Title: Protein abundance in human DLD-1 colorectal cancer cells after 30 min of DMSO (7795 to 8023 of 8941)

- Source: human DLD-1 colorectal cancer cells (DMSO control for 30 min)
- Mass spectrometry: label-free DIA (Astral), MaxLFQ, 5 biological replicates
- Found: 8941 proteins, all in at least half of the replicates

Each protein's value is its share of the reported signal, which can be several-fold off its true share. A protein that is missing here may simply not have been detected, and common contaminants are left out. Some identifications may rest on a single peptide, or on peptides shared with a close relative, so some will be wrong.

- SLC35C1 (GDP-fucose transporter 1) [Q96A29]; 1.5 ppm
- PWWP3A (PWWP domain-containing DNA repair factor 3A) [Q2TAK8]; 1.5 ppm
- TAF1B (TATA box-binding protein-associated factor RNA polymerase I subunit B) [Q53T94]; 1.5 ppm
- ZC3H12A (Endoribonuclease ZC3H12A) [Q5D1E8]; 1.5 ppm
- RUNDC1 (RUN domain-containing protein 1) [Q96C34]; 1.5 ppm
- TMEM50A (Transmembrane protein 50A) [O95807]; 1.5 ppm
- DOP1A (Protein DOP1A) [Q5JWR5]; 1.5 ppm
- UBXN2B (UBX domain-containing protein 2B) [Q14CS0]; 1.5 ppm
- DPH7 (Diphthine methyltransferase) [Q9BTV6]; 1.5 ppm
- FZD7 (Frizzled-7) [O75084]; 1.5 ppm
- SP110 (Sp110 nuclear body protein) [Q9HB58]; 1.5 ppm
- VCF1 (Protein VCF1) [Q969W3]; 1.5 ppm
- RAB3A (Ras-related protein Rab-3A) [P20336]; 1.5 ppm
- PAN2 (PAN2-PAN3 deadenylation complex catalytic subunit PAN2) [Q504Q3]; 1.5 ppm
- ZNF516 (Zinc finger protein 516) [Q92618]; 1.5 ppm
- AMD1 (S-adenosylmethionine decarboxylase proenzyme) [P17707]; 1.5 ppm
- KDM8 (Bifunctional peptidase and arginyl-hydroxylase JMJD5) [Q8N371]; 1.5 ppm
- CTDNEP1 (CTD nuclear envelope phosphatase 1) [O95476]; 1.5 ppm
- TPGS1 (Tubulin polyglutamylase complex subunit 1) [Q6ZTW0]; 1.5 ppm
- SLC25A51 (Mitochondrial nicotinamide adenine dinucleotide transporter SLC25A51) [Q9H1U9]; 1.5 ppm
- MMAA (Methylmalonic aciduria type A protein, mitochondrial) [Q8IVH4]; 1.5 ppm
- FNIP1 (Folliculin-interacting protein 1) [Q8TF40]; 1.5 ppm
- FAM221A (Protein FAM221A) [A4D161]; 1.5 ppm
- RNF11 (RING finger protein 11) [Q9Y3C5]; 1.5 ppm
- CHST12 (Carbohydrate sulfotransferase 12) [Q9NRB3]; 1.5 ppm
- COQ4 (Ubiquinone biosynthesis protein COQ4 homolog, mitochondrial) [Q9Y3A0]; 1.5 ppm
- ARR3 (Arrestin-C) [P36575]; 1.5 ppm
- ZNF184 (Zinc finger protein 184) [Q99676]; 1.5 ppm
- SMUG1 (Single-strand selective monofunctional uracil DNA glycosylase) [Q53HV7]; 1.5 ppm
- CASP8AP2 (CASP8-associated protein 2) [Q9UKL3]; 1.5 ppm
- ZDHHC7 (Palmitoyltransferase ZDHHC7) [Q9NXF8]; 1.5 ppm
- UBE2Q2 (Ubiquitin-conjugating enzyme E2 Q2) [Q8WVN8]; 1.5 ppm
- AGGF1 (Angiogenic factor with G patch and FHA domains 1) [Q8N302]; 1.5 ppm
- PLA2G7 (Platelet-activating factor acetylhydrolase) [Q13093]; 1.5 ppm
- TRIB3 (Tribbles homolog 3) [Q96RU7]; 1.5 ppm
- JMJD7 (Bifunctional peptidase and (3S)-lysyl hydroxylase JMJD7) [P0C870]; 1.5 ppm
- MICB (MHC class I polypeptide-related sequence B) [Q29980]; 1.5 ppm
- DPY19L3 (Protein C-mannosyl-transferase DPY19L3) [Q6ZPD9]; 1.5 ppm
- RPGR (X-linked retinitis pigmentosa GTPase regulator) [Q92834]; 1.5 ppm
- GPATCH2L (G patch domain-containing protein 2-like) [Q9NWQ4]; 1.5 ppm
- LRIG2 (Leucine-rich repeats and immunoglobulin-like domains protein 2) [O94898]; 1.5 ppm
- ADAT1 (tRNA-specific adenosine deaminase 1) [Q9BUB4]; 1.5 ppm
- SDS (L-serine dehydratase/L-threonine deaminase) [P20132]; 1.5 ppm
- IFT80 (Intraflagellar transport protein 80 homolog) [Q9P2H3]; 1.5 ppm
- ICE1 (Little elongation complex subunit 1) [Q9Y2F5]; 1.5 ppm
- C16orf87 (UPF0547 protein C16orf87) [Q6PH81]; 1.5 ppm
- ASNSD1 (Asparagine synthetase domain-containing protein 1) [Q9NWL6]; 1.5 ppm
- TAFAZZIN (Tafazzin) [Q16635]; 1.4 ppm
- FAM118A (Protein FAM118A) [Q9NWS6]; 1.4 ppm
- ABHD4 ((Lyso)-N-acylphosphatidylethanolamine lipase) [Q8TB40]; 1.4 ppm
- DMD (Dystrophin) [P11532]; 1.4 ppm
- PLD2 (Phospholipase D2) [O14939]; 1.4 ppm
- TNFAIP8L1 (Tumor necrosis factor alpha-induced protein 8-like protein 1) [Q8WVP5]; 1.4 ppm
- INO80E (INO80 complex subunit E) [Q8NBZ0]; 1.4 ppm
- LEPROT (Leptin receptor gene-related protein) [O15243]; 1.4 ppm
- ZNF652 (Zinc finger protein 652) [Q9Y2D9]; 1.4 ppm
- POC1A (POC1 centriolar protein homolog A) [Q8NBT0]; 1.4 ppm
- GRAMD2B (GRAM domain-containing protein 2B) [Q96HH9]; 1.4 ppm
- TMEM39B (Transmembrane protein 39B) [Q9GZU3]; 1.4 ppm
- PCDH7 (Protocadherin-7) [O60245]; 1.4 ppm
- KICS2 (KICSTOR subunit 2) [Q96MD2]; 1.4 ppm
- ZNF770 (Zinc finger protein 770) [Q6IQ21]; 1.4 ppm
- GNB5 (Guanine nucleotide-binding protein subunit beta-5) [O14775]; 1.4 ppm
- ARMC5 (Armadillo repeat-containing protein 5) [Q96C12]; 1.4 ppm
- FAM117A (Protein FAM117A) [Q9C073]; 1.4 ppm
- TMEM98 (Transmembrane protein 98) [Q9Y2Y6]; 1.4 ppm
- CEP128 (Centrosomal protein of 128 kDa) [Q6ZU80]; 1.4 ppm
- MERTK (Tyrosine-protein kinase Mer) [Q12866]; 1.4 ppm
- CDKN3 (Cyclin-dependent kinase inhibitor 3) [Q16667]; 1.4 ppm
- SSBP3 (Single-stranded DNA-binding protein 3) [Q9BWW4]; 1.4 ppm
- ITPR1 (Inositol 1,4,5-trisphosphate-gated calcium channel ITPR1) [Q14643]; 1.4 ppm
- AP5B1 (AP-5 complex subunit beta-1) [Q2VPB7]; 1.4 ppm
- N4BP2L2 (NEDD4-binding protein 2-like 2) [Q92802]; 1.4 ppm
- TMEM18 (Transmembrane protein 18) [Q96B42]; 1.4 ppm
- PRELID3B (PRELI domain containing protein 3B) [Q9Y3B1]; 1.4 ppm
- GTF2H2C (General transcription factor IIH subunit 2-like protein) [Q6P1K8]; 1.4 ppm
- TATDN3 (Deoxyribonuclease TATDN3) [Q17R31]; 1.4 ppm
- MPP2 (MAGUK p55 subfamily member 2) [Q14168]; 1.4 ppm
- SFMBT1 (Scm-like with four MBT domains protein 1) [Q9UHJ3]; 1.4 ppm
- ADCY3 (Adenylate cyclase type 3) [O60266]; 1.4 ppm
- LIMK1 (LIM domain kinase 1) [P53667]; 1.4 ppm
- TEP1 (Telomerase protein component 1) [Q99973]; 1.4 ppm
- USP18 (Ubl carboxyl-terminal hydrolase 18) [Q9UMW8]; 1.4 ppm
- METTL6 (tRNA N(3)-cytidine methyltransferase METTL6) [Q8TCB7]; 1.4 ppm
- CEP290 (Centrosomal protein of 290 kDa) [O15078]; 1.4 ppm
- SERPINA10 (Protein Z-dependent protease inhibitor) [Q9UK55]; 1.4 ppm
- CLCN6 (H(+)/Cl(-) exchange transporter 6) [P51797]; 1.4 ppm
- SAT2 (Thialysine N-epsilon-acetyltransferase) [Q96F10]; 1.4 ppm
- MYBL2 (Myb-related protein B) [P10244]; 1.4 ppm
- BEND7 (BEN domain-containing protein 7) [Q8N7W2]; 1.4 ppm
- MTMR4 (Phosphatidylinositol-3,5-bisphosphate 3-phosphatase MTMR4) [Q9NYA4]; 1.4 ppm
- ULK1 (Serine/threonine-protein kinase ULK1) [O75385]; 1.4 ppm
- MAF1 (Repressor of RNA polymerase III transcription MAF1 homolog) [Q9H063]; 1.4 ppm
- AXIN2 (Axin-2) [Q9Y2T1]; 1.4 ppm
- FBXO46 (F-box only protein 46) [Q6PJ61]; 1.4 ppm
- DLC1 (Rho GTPase-activating protein 7) [Q96QB1]; 1.4 ppm
- RCBTB1 (RCC1 and BTB domain-containing protein 1) [Q8NDN9]; 1.4 ppm
- THAP11 (THAP domain-containing protein 11) [Q96EK4]; 1.4 ppm
- RGP1 (RAB6A-GEF complex partner protein 2) [Q92546]; 1.4 ppm
- AMN1 (Protein AMN1 homolog) [Q8IY45]; 1.4 ppm
- ZNF91 (Zinc finger protein 91) [Q05481]; 1.4 ppm
- SH3RF1 (E3 ubiquitin-protein ligase SH3RF1) [Q7Z6J0]; 1.4 ppm
- MATN2 (Matrilin-2) [O00339]; 1.4 ppm
- LMF1 (Lipase maturation factor 1) [Q96S06]; 1.4 ppm
- CEP95 (Centrosomal protein of 95 kDa) [Q96GE4]; 1.4 ppm
- MYO9A (Unconventional myosin-IXa) [B2RTY4]; 1.4 ppm
- ZFAND2B (AN1-type zinc finger protein 2B) [Q8WV99]; 1.4 ppm
- DXO (Decapping and exoribonuclease protein) [O77932]; 1.4 ppm
- GNPTAB (N-acetylglucosamine-1-phosphotransferase subunits alpha/beta) [Q3T906]; 1.4 ppm
- MTSS2 (Protein MTSS 2) [Q765P7]; 1.4 ppm
- DGKA (Diacylglycerol kinase alpha) [P23743]; 1.3 ppm
- CRTC3 (CREB-regulated transcription coactivator 3) [Q6UUV7]; 1.3 ppm
- ZSCAN25 (Zinc finger and SCAN domain-containing protein 25) [Q6NSZ9]; 1.3 ppm
- ZNF250 (Zinc finger protein 250) [P15622]; 1.3 ppm
- PEX26 (Peroxisome assembly protein 26) [Q7Z412]; 1.3 ppm
- ZNF282 (Zinc finger protein 282) [Q9UDV7]; 1.3 ppm
- XRCC3 (DNA repair protein XRCC3) [O43542]; 1.3 ppm
- CHAC1 (Glutathione-specific gamma-glutamylcyclotransferase 1) [Q9BUX1]; 1.3 ppm
- CDCA7 (Cell division cycle-associated protein 7) [Q9BWT1]; 1.3 ppm
- NRP2 (Neuropilin-2) [O60462]; 1.3 ppm
- TAB3 (TGF-beta-activated kinase 1 and MAP3K7-binding protein 3) [Q8N5C8]; 1.3 ppm
- TRIM37 (E3 ubiquitin-protein ligase TRIM37) [O94972]; 1.3 ppm
- CYREN (Cell cycle regulator of non-homologous end joining) [Q9BWK5]; 1.3 ppm
- DOCK11 (Dedicator of cytokinesis protein 11) [Q5JSL3]; 1.3 ppm
- DNAJC15 (DnaJ homolog subfamily C member 15) [Q9Y5T4]; 1.3 ppm
- CNST (Consortin) [Q6PJW8]; 1.3 ppm
- IGLL5 (Immunoglobulin lambda-like polypeptide 5) [B9A064]; 1.3 ppm
- IFT70B (Intraflagellar transport protein 70B) [Q8N4P2]; 1.3 ppm
- BRCA2 (Breast cancer type 2 susceptibility protein) [P51587]; 1.3 ppm
- BTBD8 (BTB/POZ domain-containing protein 8) [Q5XKL5]; 1.3 ppm
- MCPH1 (Microcephalin) [Q8NEM0]; 1.3 ppm
- CDIN1 (CDAN1-interacting nuclease 1) [Q9Y2V0]; 1.3 ppm
- ABCD1 (ATP-binding cassette sub-family D member 1) [P33897]; 1.3 ppm
- ABCD4 (Lysosomal cobalamin transporter ABCD4) [O14678]; 1.3 ppm
- TGFB2 (Transforming growth factor beta-2 proprotein) [P61812]; 1.3 ppm
- UBASH3A (Ubiquitin-associated and SH3 domain-containing protein A) [P57075]; 1.3 ppm
- RC3H2 (Roquin-2) [Q9HBD1]; 1.3 ppm
- LGR4 (Leucine-rich repeat-containing G-protein coupled receptor 4) [Q9BXB1]; 1.3 ppm
- ZNF263 (Zinc finger protein 263) [O14978]; 1.3 ppm
- SAMD8 (Sphingomyelin synthase-related protein 1) [Q96LT4]; 1.3 ppm
- MAP2K5 (Dual specificity mitogen-activated protein kinase kinase 5) [Q13163]; 1.3 ppm
- RGN (Regucalcin) [Q15493]; 1.3 ppm
- PRR3 (Proline-rich protein 3) [P79522]; 1.3 ppm
- C2CD3 (C2 domain-containing protein 3) [Q4AC94]; 1.3 ppm
- GDPD1 (Lysophospholipase D GDPD1) [Q8N9F7]; 1.3 ppm
- ZNF628 (Zinc finger protein 628) [Q5EBL2]; 1.3 ppm
- TMEM134 (Transmembrane protein 134) [Q9H6X4]; 1.3 ppm
- TCEANC2 (Transcription elongation factor A N-terminal and central domain-containing protein 2) [Q96MN5]; 1.3 ppm
- ID1 (DNA-binding protein inhibitor ID-1) [P41134]; 1.3 ppm
- TMEM141 (Transmembrane protein 141) [Q96I45]; 1.3 ppm
- DMTN (Dematin) [Q08495]; 1.3 ppm
- C8orf76 (Uncharacterized protein C8orf76) [Q96K31]; 1.3 ppm
- SLC35B3 (Adenosine 3'-phospho 5'-phosphosulfate transporter 2) [Q9H1N7]; 1.3 ppm
- EML1 (Echinoderm microtubule-associated protein-like 1) [O00423]; 1.3 ppm
- PMM1 (Phosphomannomutase 1) [Q92871]; 1.3 ppm
- SETDB2 (Histone-lysine N-methyltransferase SETDB2) [Q96T68]; 1.3 ppm
- SREBF1 (Sterol regulatory element-binding protein 1) [P36956]; 1.3 ppm
- MPV17L2 (Mpv17-like protein 2) [Q567V2]; 1.3 ppm
- R3HCC1L (Coiled-coil domain-containing protein R3HCC1L) [Q7Z5L2]; 1.3 ppm
- OXNAD1 (Oxidoreductase NAD-binding domain-containing protein 1) [Q96HP4]; 1.3 ppm
- PIGQ (Phosphatidylinositol N-acetylglucosaminyltransferase subunit Q) [Q9BRB3]; 1.3 ppm
- RLIM (E3 ubiquitin-protein ligase RLIM) [Q9NVW2]; 1.3 ppm
- RAPGEF2 (Rap guanine nucleotide exchange factor 2) [Q9Y4G8]; 1.3 ppm
- ZNF581 (Zinc finger protein 581) [Q9P0T4]; 1.3 ppm
- ACAD10 (Acyl-CoA dehydrogenase family member 10) [Q6JQN1]; 1.3 ppm
- GEN1 (Flap endonuclease GEN homolog 1) [Q17RS7]; 1.3 ppm
- WIPF3 (WAS/WASL-interacting protein family member 3) [A6NGB9]; 1.3 ppm
- DESI2 (Deubiquitinase DESI2) [Q9BSY9]; 1.3 ppm
- SENP8 (Sentrin-specific protease 8) [Q96LD8]; 1.3 ppm
- NIPSNAP3B (Protein NipSnap homolog 3B) [Q9BS92]; 1.3 ppm
- PTK2B (Protein-tyrosine kinase 2-beta) [Q14289]; 1.3 ppm
- UTY (Histone demethylase UTY) [O14607]; 1.3 ppm
- CHD9 (Chromodomain-helicase-DNA-binding protein 9) [Q3L8U1]; 1.3 ppm
- ZNF526 (Zinc finger protein 526) [Q8TF50]; 1.3 ppm
- ZFP90 (Zinc finger protein 90 homolog) [Q8TF47]; 1.2 ppm
- ZNF239 (Zinc finger protein 239) [Q16600]; 1.2 ppm
- CBLC (E3 ubiquitin-protein ligase CBL-C) [Q9ULV8]; 1.2 ppm
- MFSD4B (Sodium-dependent glucose transporter 1) [Q5TF39]; 1.2 ppm
- NMNAT3 (Nicotinamide/nicotinic acid mononucleotide adenylyltransferase 3) [Q96T66]; 1.2 ppm
- SLC49A4 (Solute carrier family 49 member 4) [Q96SL1]; 1.2 ppm
- KLF13 (Krueppel-like factor 13) [Q9Y2Y9]; 1.2 ppm
- DIP2C (Disco-interacting protein 2 homolog C) [Q9Y2E4]; 1.2 ppm
- KMT2E (Inactive histone-lysine N-methyltransferase 2E) [Q8IZD2]; 1.2 ppm
- HEATR5B (HEAT repeat-containing protein 5B) [Q9P2D3]; 1.2 ppm
- CCDC149 (Coiled-coil domain-containing protein 149) [Q6ZUS6]; 1.2 ppm
- TIGD5 (Tigger transposable element-derived protein 5) [Q53EQ6]; 1.2 ppm
- MCOLN1 (Mucolipin-1) [Q9GZU1]; 1.2 ppm
- DYNC2LI1 (Cytoplasmic dynein 2 light intermediate chain 1) [Q8TCX1]; 1.2 ppm
- CNPY4 (Protein canopy homolog 4) [Q8N129]; 1.2 ppm
- SCNN1A (Epithelial sodium channel subunit alpha) [P37088]; 1.2 ppm
- PCGF3 (Polycomb group RING finger protein 3) [Q3KNV8]; 1.2 ppm
- TCEAL8 (Transcription elongation factor A protein-like 8) [Q8IYN2]; 1.2 ppm
- TNS4 (Tensin-4) [Q8IZW8]; 1.2 ppm
- ITGB1BP1 (Integrin beta-1-binding protein 1) [O14713]; 1.2 ppm
- MON1A (Vacuolar fusion protein MON1 homolog A) [Q86VX9]; 1.2 ppm
- ZBTB24 (Zinc finger and BTB domain-containing protein 24) [O43167]; 1.2 ppm
- POLI (DNA polymerase iota) [Q9UNA4]; 1.2 ppm
- LHFPL2 (LHFPL tetraspan subfamily member 2 protein) [Q6ZUX7]; 1.2 ppm
- FAM171A1 (Protein FAM171A1) [Q5VUB5]; 1.2 ppm
- CORO2A (Coronin-2A) [Q92828]; 1.2 ppm
- STYX (Serine/threonine/tyrosine-interacting protein) [Q8WUJ0]; 1.2 ppm
- AKIP1 (A-kinase-interacting protein 1) [Q9NQ31]; 1.2 ppm
- CCDC71L (Coiled-coil domain-containing protein 71L) [Q8N9Z2]; 1.2 ppm
- FUT4 (Alpha-(1,3)-fucosyltransferase 4) [P22083]; 1.2 ppm
- PITPNC1 (Cytoplasmic phosphatidylinositol transfer protein 1) [Q9UKF7]; 1.2 ppm
- TAPBPL (Tapasin-related protein) [Q9BX59]; 1.2 ppm
- VPS13B (Intermembrane lipid transfer protein VPS13B) [Q7Z7G8]; 1.2 ppm
- MYC (Myc proto-oncogene protein) [P01106]; 1.2 ppm
- NAPB (Beta-soluble NSF attachment protein) [Q9H115]; 1.2 ppm
- ARMC7 (Armadillo repeat-containing protein 7) [Q9H6L4]; 1.2 ppm
- LRP5 (Low-density lipoprotein receptor-related protein 5) [O75197]; 1.2 ppm
- FBXL19 (F-box/LRR-repeat protein 19) [Q6PCT2]; 1.2 ppm
- TUBG2 (Tubulin gamma-2 chain) [Q9NRH3]; 1.2 ppm
- CARD10 (Caspase recruitment domain-containing protein 10) [Q9BWT7]; 1.2 ppm
- VWDE (von Willebrand factor D and EGF domain-containing protein) [Q8N2E2]; 1.2 ppm
- MKNK2 (MAP kinase-interacting serine/threonine-protein kinase 2) [Q9HBH9]; 1.2 ppm
- MINDY1 (Ubiquitin carboxyl-terminal hydrolase MINDY-1) [Q8N5J2]; 1.2 ppm
- E2F8 (Transcription factor E2F8) [A0AVK6]; 1.2 ppm
- MCL1 (Induced myeloid leukemia cell differentiation protein Mcl-1) [Q07820]; 1.2 ppm
- ESCO1 (N-acetyltransferase ESCO1) [Q5FWF5]; 1.2 ppm
- MLLT3 (Protein AF-9) [P42568]; 1.2 ppm
- RASSF3 (Ras association domain-containing protein 3) [Q86WH2]; 1.2 ppm
- OVOL2 (Transcription factor Ovo-like 2) [Q9BRP0]; 1.2 ppm
- PPP2R3B (Serine/threonine-protein phosphatase 2A regulatory subunit B'' subunit beta) [Q9Y5P8]; 1.2 ppm
- TBC1D30 (TBC1 domain family member 30) [Q9Y2I9]; 1.2 ppm
- FBXW4 (F-box/WD repeat-containing protein 4) [P57775]; 1.2 ppm
- JADE1 (Protein Jade-1) [Q6IE81]; 1.2 ppm
- TP73 (Tumor protein p73) [O15350]; 1.2 ppm
- HCFC2 (Host cell factor 2) [Q9Y5Z7]; 1.2 ppm